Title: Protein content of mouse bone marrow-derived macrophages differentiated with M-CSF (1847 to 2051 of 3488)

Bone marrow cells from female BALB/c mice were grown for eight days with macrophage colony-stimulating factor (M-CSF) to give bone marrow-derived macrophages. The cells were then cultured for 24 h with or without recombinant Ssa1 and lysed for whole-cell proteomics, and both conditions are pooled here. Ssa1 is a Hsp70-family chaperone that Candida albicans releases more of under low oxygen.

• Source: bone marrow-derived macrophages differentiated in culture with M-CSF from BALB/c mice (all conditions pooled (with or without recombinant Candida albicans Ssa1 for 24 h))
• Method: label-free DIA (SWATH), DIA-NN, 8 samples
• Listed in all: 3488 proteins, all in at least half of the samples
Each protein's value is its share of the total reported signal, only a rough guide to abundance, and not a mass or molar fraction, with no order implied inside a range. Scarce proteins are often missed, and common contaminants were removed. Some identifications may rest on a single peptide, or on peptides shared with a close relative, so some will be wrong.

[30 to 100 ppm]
• Acetoacetyl-CoA synthetase (Aacs)
• Phospholipid-transporting ATPase ABCA3 (Abca3)
• ATP-binding cassette sub-family E member 1 (Abce1)
• ATP-binding cassette sub-family F member 2 (Abcf2)
• Activator of basal transcription 1 (Abt1)
• 2-aminoethanethiol dioxygenase (Ado)
• Mitochondrial inner membrane m-AAA protease component AFG3L2 (Afg3l2)
• Aldo-keto reductase family 1 member C13 (Akr1c13)
• Dolichyl-phosphate beta-glucosyltransferase (Alg5)
• MICOS complex subunit Mic27 (Apool)
• ADP-ribosylation factor-like protein 2 (Arl2)
• ATP synthase peripheral stalk subunit F6, mitochondrial (Atp5pf)
• V-type proton ATPase subunit G 1 (Atp6v1g1)
• 2-oxoisovalerate dehydrogenase subunit alpha, mitochondrial (Bckdha)
• 3'(2'),5'-bisphosphate nucleotidase 1 (Bpnt1)
• BRO1 domain-containing protein BROX (Brox)
• Transcription factor BTF3 (Btf3)
• Tyrosine-protein kinase BTK (Btk)
• Complement C1q subcomponent subunit C (C1qc)
• 3-oxoacyl-[acyl-carrier-protein] reductase (Cbr4)
• Coiled-coil and C2 domain-containing protein 1B (Cc2d1b)
• Cell cycle and apoptosis regulator protein 2 (Ccar2)
• Copper chaperone for superoxide dismutase (Ccs)
• CD2-associated protein (Cd2ap)
• Coiled-coil-helix-coiled-coil-helix domain-containing protein 2 (Chchd2)
• CAP-Gly domain-containing linker protein 1 (Clip1)
• CAP-Gly domain-containing linker protein 2 (Clip2)
• Putative lipid scramblase CLPTM1 (Clptm1)
• Clathrin light chain B (Cltb)
• Collagen alpha-1(IV) chain (Col4a1)
• Collectin-12 (Colec12)
• Coatomer subunit zeta-1 (Copz1)
• Carboxypeptidase Q (Cpq)
• Protein disulfide isomerase Creld1 (Creld1)
• Lambda-crystallin homolog (Cryl1)
• Pro-cathepsin H (Ctsh)
• Cullin-5 (Cul5)
• CYFIP-related Rac1 interactor A (Cyria)
• Protein DDI1 homolog 1 (Ddi1)
• DENN domain-containing protein 4B (Dennd4b)
• 7-dehydrocholesterol reductase (Dhcr7)
• Exosome complex exonuclease RRP44 (Dis3)
• DnaJ homolog subfamily C member 7 (Dnajc7)
• Dedicator of cytokinesis protein 8 (Dock8)
• Docking protein 1 (Dok1)
• Delta(3,5)-Delta(2,4)-dienoyl-CoA isomerase, mitochondrial (Ech1)
• Eukaryotic translation initiation factor 1 (Eif1/Eif1b)
• Eukaryotic translation initiation factor 3 subunit M (Eif3m)
• Eukaryotic translation initiation factor 4E (Eif4e)
• Eukaryotic translation initiation factor 4 gamma 2 (Eif4g2)
• Eukaryotic translation initiation factor 5B (Eif5b)
• ER membrane protein complex subunit 1 (Emc1)
• ER membrane protein complex subunit 2 (Emc2)
• Band 4.1-like protein 1 (Epb41l1)
• Exocyst complex component 2 (Exoc2)
• Fatty acid-binding protein, heart (Fabp3)
• Fumarylacetoacetase (Fah)
• Fibrillin-1 (Fbn1)
• Low affinity immunoglobulin gamma Fc region receptor III-A (Fcgr4)
• Four and a half LIM domains protein 3 (Fhl3)
• Glutamate--cysteine ligase catalytic subunit (Gclc)
• Glutamine--fructose-6-phosphate aminotransferase [isomerizing] 1 (Gfpt1)
• Growth hormone-inducible transmembrane protein (Ghitm)
• Glutaredoxin-related protein 5, mitochondrial (Glrx5)
• Glycolipid transfer protein (Gltp)
• Mannose-1-phosphate guanylyltransferase regulatory subunit alpha (Gmppa)
• Integral membrane protein GPR137B (Gpr137b)
• Phospholipid hydroperoxide glutathione peroxidase GPX4 (Gpx4)
• Guanylate kinase (Guk1)
• Haloacid dehalogenase-like hydrolase domain-containing protein 2 (Hdhd2)
• Adenosine 5'-monophosphoramidase HINT2 (Hint2)
• Serine protease HTRA2, mitochondrial (Htra2)
• Isoleucine--tRNA ligase, mitochondrial (Iars2)
• Interferon-activable protein 203 (Ifi203)
• Interferon-inducible GTPase 1 (Iigp1)
• Inhibitor of nuclear factor kappa-B kinase subunit beta (Ikbkb)
• Interleukin enhancer-binding factor 3 (Ilf3)
• Integrin-linked kinase-associated serine/threonine phosphatase 2C (Ilkap)
• Inverted formin-2 (Inf2)
• Isochorismatase domain-containing protein 2A (Isoc2a)
• Serine beta-lactamase-like protein LACTB, mitochondrial (Lactb)
• Galectin-9 (Lgals9)
• Phospholysine phosphohistidine inorganic pyrophosphate phosphatase (Lhpp)
• Leucine-rich repeat-containing protein 25 (Lrrc25)
• Protein LSM12 (Lsm12)
• Alpha-mannosidase 2 (Man2a1)
• DNA replication licensing factor MCM6 (Mcm6)
• MTOR-associated protein MEAK7 (Meak7)
• Lactadherin (Mfge8)
• ER membrane protein complex subunit 5 (Mmgt1)
• Unconventional myosin-XVIIIa (Myo18a)
• N-alpha-acetyltransferase 15, NatA auxiliary subunit (Naa15)
• N-alpha-acetyltransferase 20 (Naa20)
• NEDD8-activating enzyme E1 regulatory subunit (Nae1)
• Gamma-soluble NSF attachment protein (Napg)
• NADH dehydrogenase [ubiquinone] 1 beta subcomplex subunit 2, mitochondrial (Ndufb2)
• NADH dehydrogenase [ubiquinone] 1 beta subcomplex subunit 7 (Ndufb7)
• Sialidase-1 (Neu1)
• NIF3-like protein 1 (Nif3l1)
• Nischarin (Nisch)
• Nucleoside diphosphate kinase 3 (Nme3)
• Nucleolar and coiled-body phosphoprotein 1 (Nolc1)
• Nucleoplasmin-3 (Npm3)
• Nardilysin (Nrdc)
• 5'-nucleotidase domain-containing protein 3 (Nt5dc3)
• NudC domain-containing protein 2 (Nudcd2)
• Dynamin-like GTPase OPA1, mitochondrial (Opa1)
• Oxysterol-binding protein 1 (Osbp)
• Serine/threonine-protein kinase OSR1 (Oxsr1)
• Protein kinase C and casein kinase substrate in neurons protein 2 (Pacsin2)
• Palladin (Palld)
• Proline-, glutamic acid- and leucine-rich protein 1 (Pelp1)
• Platelet factor 4 (Pf4)
• ATP-dependent 6-phosphofructokinase, muscle type (Pfkm)
• GPI inositol-deacylase (Pgap1)
• Phosphatidylinositol 4-phosphate 5-kinase type-1 gamma (Pip5k1c)
• Cytosolic phospholipase A2 (Pla2g4a)
• Pleckstrin homology domain-containing family A member 2 (Plekha2)
• Pyridoxine-5'-phosphate oxidase (Pnpo)
• Serine/threonine-protein phosphatase 2B catalytic subunit beta isoform (Ppp3cb)
• cAMP-dependent protein kinase type II-alpha regulatory subunit (Prkar2a)
• U4/U6 small nuclear ribonucleoprotein Prp31 (Prpf31)
• Pre-mRNA-processing factor 40 homolog A (Prpf40a)
• Phosphoserine phosphatase (Psph)
• Receptor-type tyrosine-protein phosphatase epsilon (Ptpre)
• Pituitary tumor-transforming gene 1 protein-interacting protein (Pttg1ip)
• Glycogen phosphorylase, liver form (Pygl)
• Pyrin and HIN domain-containing protein 1 (Pyhin1)
• Prenylated Rab acceptor protein 1 (Rabac1)
• Ran GTPase-activating protein 1 (Rangap1)
• Ras-related protein Rap-2a (Rap2a)
• Ribonucleoprotein PTB-binding 1 (Raver1)
• RNA-binding protein 25 (Rbm25)
• RNA-binding protein 47 (Rbm47)
• Regulator of chromosome condensation (Rcc1)
• Transcription factor p65 (Rela)
• Mitochondrial Rho GTPase 1 (Rhot1)
• Ribose-5-phosphate isomerase (Rpia)
• RNA transcription, translation and transport factor protein (RTRAF)
• Protein RUFY3 (Rufy3)
• Protein S100-A11 (S100a11)
• Protein S100-A9 (S100a9)
• SAM and SH3 domain-containing protein 1 (Sash1)
• Secretory carrier-associated membrane protein 4 (Scamp4)
• Sec1 family domain-containing protein 1 (Scfd1)
• Protein SEC13 homolog (Sec13)
• Protein transport protein Sec23A (Sec23a)
• Translocation protein SEC63 homolog (Sec63)
• Serpin H1 (Serpinh1)
• Splicing factor 3A subunit 1 (Sf3a1)
• Signal-induced proliferation-associated protein 1 (Sipa1)
• SWI/SNF-related matrix-associated actin-dependent regulator of chromatin subfamily A member 5 (Smarca5)
• SWI/SNF-related matrix-associated actin-dependent regulator of chromatin subfamily D member 2 (Smarcd2)
• Cyclic GMP-AMP phosphodiesterase SMPDL3A (Smpdl3a)
• Spermine synthase (Sms)
• SNW domain-containing protein 1 (Snw1)
• Sp110 nuclear body protein (Sp110)
• Sperm-associated antigen 7 (Spag7)
• Signal peptidase complex subunit 3 (Spcs3)
• Signal peptide peptidase-like 2A (Sppl2a)
• Spectrin alpha chain, non-erythrocytic 1 (Sptan1)
• Serine palmitoyltransferase 1 (Sptlc1)
• Signal recognition particle subunit SRP54 (Srp54)
• Translocon-associated protein subunit gamma (Ssr3)
• StAR-related lipid transfer protein 5 (Stard5)
• Striatin (Strn)
• Syntaxin-8 (Stx8)
• Succinate--CoA ligase [GDP-forming] subunit beta, mitochondrial (Suclg2)
• Synapse-associated protein 1 (Syap1)
• Tubulin-specific chaperone D (Tbcd)
• Transcription factor A, mitochondrial (Tfam)
• T-cell-specific guanine nucleotide triphosphate-binding protein 2 (Tgtp2/Tgtp1)
• TIP41-like protein (Tiprl)
• Serine/threonine-protein kinase tousled-like 2 (Tlk2/Tlk1/Rps6ka2)
• Toll-like receptor 7 (Tlr7)
• Transmembrane emp24 domain-containing protein 2 (Tmed2)
• Transmembrane protein 192 (Tmem192)
• Transmembrane protein 205 (Tmem205)
• Tensin-3 (Tns3)
• Trafficking protein particle complex subunit 13 (Trappc13)
• Thioredoxin domain-containing protein 5 (Txndc5)
• NEDD8-activating enzyme E1 catalytic subunit (Uba3)
• Ubiquitin-associated protein 2-like (Ubap2l)
• Ubiquitin-conjugating enzyme E2 L3 (Ube2l3)
• Nucleolar transcription factor 1 (Ubtf)
• Uridine-cytidine kinase 1 (Uck1)
• Uridine-cytidine kinase-like 1 (Uckl1)
• Ubiquitin carboxyl-terminal hydrolase 25 (Usp25)
• Ubiquitin carboxyl-terminal hydrolase 4 (Usp4)
• Ubiquitin carboxyl-terminal hydrolase 9X (Usp9x)
• Deubiquitinating protein VCPIP1 (Vcpip1)
• Vitamin K epoxide reductase complex subunit 1-like protein 1 (Vkorc1l1)
• Vacuolar protein sorting-associated protein 18 homolog (Vps18)
• Vacuolar protein sorting-associated protein 41 homolog (Vps41)
• Vacuolar protein sorting-associated protein 52 homolog (Vps52)
• WASH complex subunit 1 (Washc1)
• WASH complex subunit 2 (Washc2)
• WASH complex subunit 3 (Washc3)
• WASH complex subunit 5 (Washc5)
• WD repeat-containing protein 37 (Wdr37)
• Methylosome protein WDR77 (Wdr77)
• Exportin-1 (Xpo1)
• Synaptobrevin homolog YKT6 (Ykt6)
• Protein ZNRD2 (Znrd2)
• Zinc finger protein ZPR1 (Zpr1)